# Trafficking protein particle complex subunit (trappc3) in Danio rerio

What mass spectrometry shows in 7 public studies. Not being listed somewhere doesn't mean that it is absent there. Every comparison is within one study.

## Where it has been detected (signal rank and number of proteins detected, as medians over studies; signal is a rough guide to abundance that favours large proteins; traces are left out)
* PAC2 cells | no. 1400 of 6400 (1 study)
* liver | no. 1500 of 5200 (1 study)
* larva | no. 2500 of 6000 (1 study)
* atrium | no. 2700 of 5300 (1 study)
* ventricle | no. 2800 of 5000 (1 study)
* sperm | no. 3100 of 4700 (1 study)
* larval trunk | no. 3600 of 5700 (1 study)

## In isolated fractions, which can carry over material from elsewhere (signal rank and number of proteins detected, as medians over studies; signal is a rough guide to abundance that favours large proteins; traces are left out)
* lens, nucleus | no. 310 of 1500 (1 study)
* lens, cortex | no. 370 of 1600 (1 study)